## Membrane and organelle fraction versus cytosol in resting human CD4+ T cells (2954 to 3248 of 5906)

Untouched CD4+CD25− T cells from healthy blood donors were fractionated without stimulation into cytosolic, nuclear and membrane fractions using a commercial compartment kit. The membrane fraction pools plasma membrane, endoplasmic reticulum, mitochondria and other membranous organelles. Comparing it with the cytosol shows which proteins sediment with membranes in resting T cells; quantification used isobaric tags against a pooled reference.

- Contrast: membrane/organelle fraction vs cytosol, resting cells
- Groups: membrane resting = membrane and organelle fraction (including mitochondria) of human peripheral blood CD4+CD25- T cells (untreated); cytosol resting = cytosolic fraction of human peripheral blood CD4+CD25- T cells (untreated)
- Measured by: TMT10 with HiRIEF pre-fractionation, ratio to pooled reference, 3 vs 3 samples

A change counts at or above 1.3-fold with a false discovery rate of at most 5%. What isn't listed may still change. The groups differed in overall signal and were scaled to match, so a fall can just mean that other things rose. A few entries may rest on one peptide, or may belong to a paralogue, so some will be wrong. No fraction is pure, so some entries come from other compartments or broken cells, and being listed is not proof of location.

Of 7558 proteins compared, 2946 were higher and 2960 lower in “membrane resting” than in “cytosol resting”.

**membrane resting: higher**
- Protein C3orf33 (C3orf33) [2.8×, 2/2 agree]
- erythrocyte membrane protein band 4.1 like 2 (EPB41L2) [2.8×, 3/3 agree]
- epithelial membrane protein 3 (EMP3) [2.8×, 2/2 agree]
- Smad nuclear-interacting protein 1 (SNIP1) [2.8×, 3/3 agree]
- Emerin (EMD) [2.8×, 3/3 agree]
- NADH dehydrogenase [ubiquinone] 1 beta subcomplex subunit 4 (NDUFB4) [2.8×, 3/3 agree]
- Yip1 domain family member 4 (YIPF4) [2.8×, 3/3 agree]
- Tapasin-related protein (TAPBPL) [2.8×, 3/3 agree]
- Peroxisomal membrane protein PEX16 (PEX16) [2.8×, 3/3 agree]
- TRAF3-interacting JNK-activating modulator (TRAF3IP3) [2.8×, 3/3 agree]
- CD44 antigen (CD44) [2.8×, 3/3 agree]
- NME/NM23 nucleoside diphosphate kinase 6 (NME6) [2.8×, 3/3 agree]
- Calsyntenin-3 (CLSTN3) [2.8×, 3/3 agree]
- Nucleobindin-2 (NUCB2) [2.8×, 3/3 agree]
- Transmembrane protein 160 (TMEM160) [2.8×, 3/3 agree]
- Alpha-aminoadipic semialdehyde synthase, mitochondrial (AASS) [2.8×, 3/3 agree]
- Heterogeneous nuclear ribonucleoprotein U (HNRNPU) [2.8×, 3/3 agree]
- Transient receptor potential cation channel subfamily V member 2 (TRPV2) [2.8×, 3/3 agree]
- Mitochondrial pyruvate carrier 2 (MPC2) [2.8×, 3/3 agree]
- VIP36-like protein (LMAN2L) [2.8×, 3/3 agree]
- UDP-N-acetylglucosamine transferase subunit ALG14 (ALG14) [2.8×, 3/3 agree]
- All trans-polyprenyl-diphosphate synthase PDSS2 (PDSS2) [2.8×, 3/3 agree]
- transducin (beta)-like 2 (TBL2) [2.8×, 3/3 agree]
- transmembrane protein 154 (TMEM154) [2.8×, 3/3 agree]
- integrin subunit beta 2 (ITGB2) [2.8×, 3/3 agree]
- tumor necrosis factor receptor superfamily member 14 (TNFRSF14) [2.8×, 3/3 agree]
- Protein O-linked-mannose beta-1,4-N-acetylglucosaminyltransferase 2 (POMGNT2) [2.8×, 3/3 agree]
- ENSP00000475031.1 [2.8×, 2/2 agree]
- Mediator of RNA polymerase II transcription subunit 6 (MED6) [2.8×, 3/3 agree]
- UFM1-specific peptidase 2 (UFSP2) [2.8×, 3/3 agree]
- Alpha/beta hydrolase domain-containing protein 17A (ABHD17A) [2.8×, 3/3 agree]
- Zinc finger protein ubi-d4 (DPF2) [2.8×, 3/3 agree]
- Ras-GEF domain-containing family member 1A (RASGEF1A) [2.8×, 2/2 agree]
- Deoxyguanosine kinase, mitochondrial (DGUOK) [2.8×, 3/3 agree]
- Phytanoyl-CoA dioxygenase, peroxisomal (PHYH) [2.8×, 2/2 agree]
- Mitochondrial potassium channel (CCDC51) [2.8×, 3/3 agree]
- Transmembrane and coiled-coil domains protein 1 (TMCC1) [2.8×, 3/3 agree]
- ENSP00000463981.2 [2.8×, 3/3 agree]
- Toll-like receptor 3 (TLR3) [2.8×, 3/3 agree]
- GPI-anchor transamidase component PIGT (PIGT) [2.8×, 3/3 agree]
- Tumor necrosis factor receptor superfamily member 6 (FAS) [2.8×, 3/3 agree]
- Reticulocalbin-1 (RCN1) [2.8×, 3/3 agree]
- CD96 molecule (CD96) [2.8×, 3/3 agree]
- 24-dehydrocholesterol reductase (DHCR24) [2.8×, 3/3 agree]
- Small integral membrane protein 20 (SMIM20) [2.8×, 2/2 agree]
- Tumor necrosis factor receptor superfamily member 25 (TNFRSF25) [2.8×, 3/3 agree]
- RCC1-like G exchanging factor-like protein (RCC1L) [2.8×, 3/3 agree]
- DnaJ homolog subfamily C member 1 (DNAJC1) [2.8×, 3/3 agree]
- Transforming acidic coiled-coil-containing protein 1 (TACC1) [2.8×, 3/3 agree]
- Intercellular adhesion molecule 3 (ICAM3) [2.8×, 3/3 agree]
- Interleukin-2 receptor subunit beta (IL2RB) [2.7×, 3/3 agree]
- Tyrosine-protein kinase Lck (LCK) [2.7×, 3/3 agree]
- Cleavage and polyadenylation specificity factor subunit 7 (CPSF7) [2.7×, 3/3 agree]
- EGF domain-specific O-linked N-acetylglucosamine transferase (EOGT) [2.7×, 3/3 agree]
- DnaJ homolog subfamily B member 12 (DNAJB12) [2.7×, 3/3 agree]
- Membrane-associated progesterone receptor component 1 (PGRMC1) [2.7×, 3/3 agree]
- Apoptosis regulator Bcl-2 (BCL2) [2.7×, 3/3 agree]
- Zinc finger CCHC domain-containing protein 8 (ZCCHC8) [2.7×, 3/3 agree]
- tumor necrosis factor superfamily member 8 (TNFSF8) [2.7×, 2/2 agree]
- Midasin (MDN1) [2.7×, 3/3 agree]
- Radical S-adenosyl methionine domain-containing protein 1, mitochondrial (RSAD1) [2.7×, 3/3 agree]
- Golgin subfamily A member 4 (GOLGA4) [2.7×, 3/3 agree]
- Choline transporter-like protein 2 (SLC44A2) [2.7×, 3/3 agree]
- Solute carrier family 25 member 35 (SLC25A35) [2.7×, 3/3 agree]
- Nuclear pore complex protein Nup155 (NUP155) [2.7×, 3/3 agree]
- Disintegrin and metalloproteinase domain-containing protein 17 (ADAM17) [2.7×, 3/3 agree]
- Galactosylgalactosylxylosylprotein 3-beta-glucuronosyltransferase 3 (B3GAT3) [2.7×, 3/3 agree]
- Cytochrome b-c1 complex subunit Rieske, mitochondrial (UQCRFS1) [2.7×, 3/3 agree]
- myelin expression factor 2 (MYEF2) [2.7×, 3/3 agree]
- Chondroitin sulfate N-acetylgalactosaminyltransferase 2 (CSGALNACT2) [2.7×, 3/3 agree]
- Torsin-2A (TOR2A) [2.7×, 3/3 agree]
- Integrin beta-7 (ITGB7) [2.7×, 3/3 agree]
- DENN domain-containing protein 11 (DENND11) [2.7×, 2/2 agree]
- intercellular adhesion molecule 2 (ICAM2) [2.7×, 3/3 agree]
- Platelet endothelial cell adhesion molecule (PECAM1) [2.7×, 3/3 agree]
- C-C motif chemokine ligand 5 (CCL5) [2.7×, 3/3 agree]
- ER degradation enhancing alpha-mannosidase like protein 3 (EDEM3) [2.7×, 2/2 agree]
- Sin3 histone deacetylase corepressor complex component SDS3 (SUDS3) [2.7×, 3/3 agree]
- Mitochondrial transcription rescue factor 1 (MTRES1) [2.7×, 3/3 agree]
- NADH-ubiquinone oxidoreductase chain 3 (MT-ND3) [2.7×, 3/3 agree]
- enoyl-CoA hydratase domain containing 3 (ECHDC3) [2.7×, 2/2 agree]
- Ras-related protein Rap-1A (RAP1A) [2.7×, 3/3 agree]
- nucleophosmin (nucleolar phosphoprotein B23, numatrin) (NPM1) [2.7×, 3/3 agree]
- CD82 antigen (CD82) [2.7×, 3/3 agree]
- DNA-directed RNA polymerase, mitochondrial (POLRMT) [2.7×, 3/3 agree]
- Small ribosomal subunit protein uS14m (MRPS14) [2.7×, 3/3 agree]
- FUN14 domain-containing protein 2 (FUNDC2) [2.7×, 3/3 agree]
- ATPase plasma membrane Ca2+ transporting 1 (ATP2B1) [2.7×, 3/3 agree]
- Ras-related protein Rab-33B (RAB33B) [2.7×, 3/3 agree]
- Syntaxin-binding protein 3 (STXBP3) [2.7×, 3/3 agree]
- DnaJ homolog subfamily C member 16 (DNAJC16) [2.7×, 2/2 agree]
- Hydroxysteroid dehydrogenase-like protein 2 (HSDL2) [2.7×, 3/3 agree]
- Testican-2 (SPOCK2) [2.7×, 3/3 agree]
- Serine/arginine-rich splicing factor 8 (SRSF8) [2.7×, 3/3 agree]
- SFT2 domain containing 2 (SFT2D2) [2.7×, 2/2 agree]
- transmembrane 7 superfamily member 2 (TM7SF2) [2.7×, 3/3 agree]
- Uncharacterized protein KIAA2013 (KIAA2013) [2.7×, 3/3 agree]
- Monocarboxylate transporter 2 (SLC16A7) [2.7×, 3/3 agree]
- Cerebellar degeneration-related protein 2 (CDR2) [2.7×, 3/3 agree]
- Peptidyl-prolyl cis-trans isomerase FKBP11 (FKBP11) [2.7×, 3/3 agree]
- Sodium/potassium-transporting ATPase subunit beta-1 (ATP1B1) [2.7×, 3/3 agree]
- CD226 antigen (CD226) [2.7×, 3/3 agree]
- Peroxisomal ATPase PEX6 (PEX6) [2.7×, 2/2 agree]
- Golgi-resident adenosine 3',5'-bisphosphate 3'-phosphatase (BPNT2) [2.7×, 3/3 agree]
- Syntaxin-4 (STX4) [2.7×, 3/3 agree]
- PHD finger protein 21A (PHF21A) [2.7×, 3/3 agree]
- L-amino-acid oxidase (IL4I1) [2.7×, 3/3 agree]
- NADH-ubiquinone oxidoreductase chain 6 (MT-ND6) [2.7×, 3/3 agree]
- SR-related and CTD-associated factor 8 (SCAF8) [2.7×, 3/3 agree]
- Ras-related protein Rap-2c (RAP2C) [2.7×, 3/3 agree]
- Zinc finger protein 143 (ZNF143) [2.7×, 3/3 agree]
- Stromal interaction molecule 2 (STIM2) [2.7×, 3/3 agree]
- mitochondrial ribosomal protein L4 (MRPL4) [2.7×, 3/3 agree]
- Leucine-rich repeat-containing protein 59 (LRRC59) [2.7×, 3/3 agree]
- claudin domain containing 1 (CLDND1) [2.7×, 3/3 agree]
- Uncharacterized protein C15orf61 (C15orf61) [2.7×, 3/3 agree]
- Leucyl-cystinyl aminopeptidase (LNPEP) [2.7×, 3/3 agree]
- Heat shock 70 kDa protein 13 (HSPA13) [2.7×, 3/3 agree]
- CDGSH iron-sulfur domain-containing protein 1 (CISD1) [2.7×, 3/3 agree]
- Dolichyl pyrophosphate Glc1Man9GlcNAc2 alpha-1,3-glucosyltransferase (ALG8) [2.7×, 3/3 agree]
- ATP-dependent RNA helicase DDX42 (DDX42) [2.7×, 3/3 agree]
- Thyroid hormone receptor-associated protein 3 (THRAP3) [2.7×, 3/3 agree]
- Nucleoporin NDC1 (NDC1) [2.7×, 3/3 agree]
- E3 ubiquitin-protein ligase rififylin (RFFL) [2.7×, 3/3 agree]
- Butyrophilin subfamily 3 member A2 (BTN3A2) [2.6×, 3/3 agree]
- Sphingomyelin phosphodiesterase 4 (SMPD4) [2.6×, 3/3 agree]
- Spindlin interactor and repressor of chromatin-binding protein (SPINDOC) [2.6×, 2/2 agree]
- Lysine-specific demethylase RSBN1L (RSBN1L) [2.6×, 3/3 agree]
- C-type lectin domain family 2 member B (CLEC2B) [2.6×, 3/3 agree]
- Small ribosomal subunit protein mS34 (MRPS34) [2.6×, 3/3 agree]
- N-ethylmaleimide sensitive factor (NSF) [2.6×, 3/3 agree]
- Ras-related protein Rab-1A (RAB1A) [2.6×, 3/3 agree]
- Peptide deformylase, mitochondrial (PDF) [2.6×, 3/3 agree]
- RNA-binding region-containing protein 3 (RNPC3) [2.6×, 3/3 agree]
- Phosphatidylinositol 4-phosphate 5-kinase type-1 alpha (PIP5K1A) [2.6×, 3/3 agree]
- Mitochondrial fission 1 protein (FIS1) [2.6×, 3/3 agree]
- Serine/threonine-protein kinase PRP4 homolog (PRP4K) [2.6×, 3/3 agree]
- Divergent protein kinase domain 2A (DIPK2A) [2.6×, 3/3 agree]
- Tyrosine-protein kinase Lyn (LYN) [2.6×, 3/3 agree]
- ATP binding cassette subfamily C member 4 (ABCC4) [2.6×, 3/3 agree]
- Homocysteine-responsive endoplasmic reticulum-resident ubiquitin-like domain member 1 protein (HERPUD1) [2.6×, 3/3 agree]
- Protein crumbs homolog 3 (CRB3) [2.6×, 3/3 agree]
- Serine/arginine repetitive matrix protein 1 (SRRM1) [2.6×, 3/3 agree]
- ceramide synthase 2 (CERS2) [2.6×, 3/3 agree]
- Nuclear speckle splicing regulatory protein 1 (NSRP1) [2.6×, 3/3 agree]
- SPT3 homolog, SAGA and STAGA complex component (SUPT3H) [2.6×, 3/3 agree]
- Stomatin (STOM) [2.6×, 3/3 agree]

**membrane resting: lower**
- Na(+)/H(+) exchange regulatory cofactor NHE-RF1 (NHERF1) [2.4×, 3/3 agree]
- Coiled-coil domain-containing protein 25 (CCDC25) [2.4×, 3/3 agree]
- Cullin-2 (CUL2) [2.4×, 3/3 agree]
- Eukaryotic translation initiation factor 1A, X-chromosomal (EIF1AX) [2.4×, 3/3 agree]
- N-alpha-acetyltransferase 35, NatC auxiliary subunit (NAA35) [2.4×, 3/3 agree]
- tetratricopeptide repeat domain 39B (TTC39B) [2.4×, 3/3 agree]
- Voltage-dependent calcium channel subunit alpha-2/delta-2 (CACNA2D2) [2.4×, 2/2 agree]
- Zinc finger CCCH domain-containing protein 15 (ZC3H15) [2.4×, 3/3 agree]
- Deubiquitinating protein VCPIP1 (VCPIP1) [2.4×, 3/3 agree]
- Small ribosomal subunit protein uS12 (RPS23) [2.4×, 3/3 agree]
- GTP cyclohydrolase 1 (GCH1) [2.4×, 2/2 agree]
- F-box/LRR-repeat protein 8 (FBXL8) [2.4×, 3/3 agree]
- A-kinase anchor protein 13 (AKAP13) [2.4×, 3/3 agree]
- Methionine adenosyltransferase 2 subunit beta (MAT2B) [2.4×, 3/3 agree]
- Mitotic-spindle organizing protein 1 (MZT1) [2.4×, 2/2 agree]
- tRNA N6-adenosine threonylcarbamoyltransferase (OSGEP) [2.4×, 3/3 agree]
- T-complex protein 1 subunit epsilon (CCT5) [2.4×, 3/3 agree]
- Eukaryotic translation initiation factor 4E (EIF4E) [2.4×, 3/3 agree]
- ribosomal protein S21 (RPS21) [2.4×, 3/3 agree]
- ATP-dependent RNA helicase DDX3Y (DDX3Y) [2.4×, 2/2 agree]
- High affinity 3',5'-cyclic-AMP phosphodiesterase 7A (PDE7A) [2.4×, 3/3 agree]
- N-acylneuraminate-9-phosphatase (NANP) [2.4×, 3/3 agree]
- family with sequence similarity 118 member B (FAM118B) [2.4×, 3/3 agree]
- Phosphatidylcholine transfer protein (PCTP) [2.4×, 3/3 agree]
- Rho guanine nucleotide exchange factor 6 (ARHGEF6) [2.4×, 3/3 agree]
- Calcyclin-binding protein (CACYBP) [2.4×, 3/3 agree]
- Annexin A11 (ANXA11) [2.4×, 3/3 agree]
- Cytohesin-4 (CYTH4) [2.4×, 3/3 agree]
- Eukaryotic translation initiation factor 2D (EIF2D) [2.4×, 3/3 agree]
- eEF1A lysine and N-terminal methyltransferase (METTL13) [2.4×, 3/3 agree]
- Small ribosomal subunit protein eS28 (RPS28) [2.4×, 3/3 agree]
- AP2 associated kinase 1 (AAK1) [2.4×, 3/3 agree]
- Ras-related GTP-binding protein A (RRAGA) [2.4×, 2/2 agree]
- Protein UXT (UXT) [2.4×, 3/3 agree]
- phosphoglycerate dehydrogenase (PHGDH) [2.4×, 3/3 agree]
- Kelch-like ECH-associated protein 1 (KEAP1) [2.4×, 3/3 agree]
- Small ribosomal subunit protein eS1 (RPS3A) [2.4×, 3/3 agree]
- TNFAIP3-interacting protein 1 (TNIP1) [2.4×, 3/3 agree]
- Glycogen [starch] synthase, liver (GYS2) [2.4×, 2/2 agree]
- Kelch-like protein 11 (KLHL11) [2.4×, 3/3 agree]
- Eukaryotic elongation factor 2 kinase (EEF2K) [2.4×, 3/3 agree]
- Ceramide transfer protein (CERT1) [2.4×, 3/3 agree]
- Dynein axonemal assembly factor 5 (DNAAF5) [2.4×, 3/3 agree]
- Mitogen-activated protein kinase 13 (MAPK13) [2.4×, 3/3 agree]
- Cytoplasmic 60S subunit biogenesis factor ZNF622 (ZNF622) [2.4×, 3/3 agree]
- ribosomal protein L32 (RPL32) [2.4×, 3/3 agree]
- Trafficking protein particle complex subunit 4 (TRAPPC4) [2.4×, 3/3 agree]
- T-complex protein 1 subunit beta (CCT2) [2.4×, 3/3 agree]
- Stress-induced-phosphoprotein 1 (STIP1) [2.4×, 3/3 agree]
- Trafficking protein particle complex subunit 13 (TRAPPC13) [2.4×, 3/3 agree]
- Ezrin (EZR) [2.4×, 3/3 agree]
- Proteasome assembly chaperone 1 (PSMG1) [2.4×, 3/3 agree]
- m7GpppX diphosphatase (DCPS) [2.4×, 3/3 agree]
- tRNA wybutosine-synthesizing protein 3 homolog (TYW3) [2.4×, 3/3 agree]
- EKC/KEOPS complex subunit TP53RK (TP53RK) [2.4×, 3/3 agree]
- 14-3-3 protein sigma (SFN) [2.4×, 3/3 agree]
- N-alpha-acetyltransferase 80 (NAA80) [2.4×, 3/3 agree]
- Importin-7 (IPO7) [2.4×, 3/3 agree]
- Serine/threonine-protein phosphatase 2A 65 kDa regulatory subunit A alpha isoform (PPP2R1A) [2.4×, 3/3 agree]
- ENSP00000485442.1 [2.4×, 3/3 agree]
- Transforming protein RhoA (RHOA) [2.4×, 3/3 agree]
- RNA polymerase II-associated protein 1 (RPAP1) [2.4×, 3/3 agree]
- Brefeldin A-inhibited guanine nucleotide-exchange protein 2 (ARFGEF2) [2.4×, 3/3 agree]
- Protein CLEC16A (CLEC16A) [2.4×, 3/3 agree]
- protein kinase C and casein kinase substrate in neurons 1 (PACSIN1) [2.4×, 2/2 agree]
- TOM1-like protein 2 (TOM1L2) [2.4×, 3/3 agree]
- Parathymosin (PTMS) [2.4×, 3/3 agree]
- WD repeat domain 45 (WDR45) [2.4×, 3/3 agree]
- Alpha-ketoglutarate-dependent dioxygenase alkB homolog 4 (ALKBH4) [2.4×, 3/3 agree]
- glucose-6-phosphate dehydrogenase (G6PD) [2.4×, 3/3 agree]
- Phosducin-like protein (PDCL) [2.4×, 3/3 agree]
- UPF0415 protein C7orf25 (C7orf25) [2.4×, 3/3 agree]
- Myotubularin (MTM1) [2.4×, 3/3 agree]
- Ubiquitin-like protein ATG12 (ATG12) [2.4×, 2/2 agree]
- Serine/threonine-protein kinase 38 (STK38) [2.4×, 3/3 agree]
- Heat shock 70 kDa protein 4 (HSPA4) [2.4×, 3/3 agree]
- coiled-coil domain containing 53 (CCDC53) [2.4×, 3/3 agree]
- EARP and GARP complex-interacting protein 1 (EIPR1) [2.4×, 3/3 agree]
- E3 ubiquitin-protein ligase ARIH1 (ARIH1) [2.4×, 3/3 agree]
- MYG1 exonuclease (MYG1) [2.4×, 3/3 agree]
- tRNA (cytidine(32)/guanosine(34)-2'-O)-methyltransferase (FTSJ1) [2.4×, 2/2 agree]
- Notchless protein homolog 1 (NLE1) [2.4×, 3/3 agree]
- CREB-regulated transcription coactivator 3 (CRTC3) [2.4×, 3/3 agree]
- Phosphatase and actin regulator 4 (PHACTR4) [2.4×, 3/3 agree]
- WD repeat-containing protein 47 (WDR47) [2.4×, 3/3 agree]
- AN1-type zinc finger protein 6 (ZFAND6) [2.4×, 3/3 agree]
- Probable E3 ubiquitin-protein ligase HERC1 (HERC1) [2.4×, 3/3 agree]
- selenoprotein W, 1 (SEPW1) [2.4×, 3/3 agree]
- Galectin-1 (LGALS1) [2.4×, 3/3 agree]
- Density-regulated protein (DENR) [2.4×, 3/3 agree]
- ENSP00000401535.1 [2.4×, 2/2 agree]
- Spermatogenesis-associated protein 2-like protein (SPATA2L) [2.4×, 3/3 agree]
- Charged multivesicular body protein 2b (CHMP2B) [2.4×, 3/3 agree]
- Glutathione S-transferase theta-1 (GSTT1) [2.4×, 3/3 agree]
- Rho GTPase-activating protein 25 (ARHGAP25) [2.4×, 3/3 agree]
- Charged multivesicular body protein 5 (CHMP5) [2.4×, 3/3 agree]
- Ribose-phosphate pyrophosphokinase 1 (PRPS1) [2.4×, 3/3 agree]
- Immunity-related GTPase family Q protein (IRGQ) [2.4×, 3/3 agree]
- FYVE, RhoGEF and PH domain-containing protein 3 (FGD3) [2.4×, 3/3 agree]
- Galectin-7 (LGALS7) [2.4×, 2/2 agree]
- Selenocysteine-specific elongation factor (EEFSEC) [2.4×, 3/3 agree]
- Protein phosphatase Slingshot homolog 2 (SSH2) [2.4×, 3/3 agree]
- Pleckstrin homology domain-containing family A member 2 (PLEKHA2) [2.3×, 3/3 agree]
- Transketolase (TKT) [2.3×, 3/3 agree]
- Sorting nexin-2 (SNX2) [2.3×, 3/3 agree]
- Sorting nexin-4 (SNX4) [2.3×, 3/3 agree]
- ring finger protein 213 (RNF213) [2.3×, 3/3 agree]
- Beta-centractin (ACTR1B) [2.3×, 3/3 agree]
- Prostaglandin E synthase 3 (PTGES3) [2.3×, 3/3 agree]
- Thiosulfate:glutathione sulfurtransferase (TSTD1) [2.3×, 3/3 agree]
- Proteasome assembly chaperone 4 (PSMG4) [2.3×, 3/3 agree]
- SH2 domain-containing protein 2A (SH2D2A) [2.3×, 3/3 agree]
- Moesin (MSN) [2.3×, 3/3 agree]
- AMP deaminase 2 (AMPD2) [2.3×, 3/3 agree]
- F-box protein 6 (FBXO6) [2.3×, 3/3 agree]
- SAM and SH3 domain-containing protein 3 (SASH3) [2.3×, 3/3 agree]
- BAG family molecular chaperone regulator 5 (BAG5) [2.3×, 3/3 agree]
- Izumo sperm-egg fusion protein 1 (IZUMO1) [2.3×, 2/2 agree]
- Elongation factor 1-delta (EEF1D) [2.3×, 3/3 agree]
- Sulfotransferase 1A1 (SULT1A1) [2.3×, 2/2 agree]
- Large ribosomal subunit protein eL43 (RPL37A) [2.3×, 3/3 agree]
- Amyloid beta precursor protein binding family B member 1 (APBB1) [2.3×, 3/3 agree]
- 5'-AMP-activated protein kinase subunit beta-1 (PRKAB1) [2.3×, 3/3 agree]
- Protein MON2 homolog (MON2) [2.3×, 3/3 agree]
- Neurochondrin (NCDN) [2.3×, 3/3 agree]
- Eukaryotic translation initiation factor 5B (EIF5B) [2.3×, 3/3 agree]
- ELKS/Rab6-interacting/CAST family member 1 (ERC1) [2.3×, 3/3 agree]
- HEAT repeat-containing protein 5B (HEATR5B) [2.3×, 3/3 agree]
- Son of sevenless homolog 2 (SOS2) [2.3×, 3/3 agree]
- Methionine aminopeptidase 2 (METAP2) [2.3×, 3/3 agree]
- PAS domain-containing serine/threonine-protein kinase (PASK) [2.3×, 3/3 agree]
- Protein unc-119 homolog A (UNC119) [2.3×, 3/3 agree]
- NEDD8-activating enzyme E1 catalytic subunit (UBA3) [2.3×, 3/3 agree]
- T-complex protein 1 subunit alpha (TCP1) [2.3×, 3/3 agree]
- Protein-L-isoaspartate(D-aspartate) O-methyltransferase (PCMT1) [2.3×, 3/3 agree]
- TBC1 domain family member 17 (TBC1D17) [2.3×, 3/3 agree]
- Rho GTPase-activating protein 12 (ARHGAP12) [2.3×, 3/3 agree]
- E3 ubiquitin-protein ligase LRSAM1 (LRSAM1) [2.3×, 3/3 agree]
- Adenosylhomocysteinase 3 (AHCYL2) [2.3×, 2/2 agree]
- Aspartate--tRNA ligase, cytoplasmic (DARS1) [2.3×, 3/3 agree]
- Armadillo-like helical domain-containing protein 3 (ARMH3) [2.3×, 3/3 agree]
- Peptidyl-prolyl cis-trans isomerase FKBP4 (FKBP4) [2.3×, 3/3 agree]
- Arf-GAP domain and FG repeat-containing protein 2 (AGFG2) [2.3×, 3/3 agree]
- E3 ubiquitin-protein ligase RNF25 (RNF25) [2.3×, 3/3 agree]
- Phosphatidylinositol-3,5-bisphosphate 3-phosphatase MTMR3 (MTMR3) [2.3×, 3/3 agree]
- AP-4 complex subunit beta-1 (AP4B1) [2.3×, 3/3 agree]
- Thioredoxin-like protein 4B (TXNL4B) [2.3×, 3/3 agree]
- Rap guanine nucleotide exchange factor 2 (RAPGEF2) [2.3×, 2/2 agree]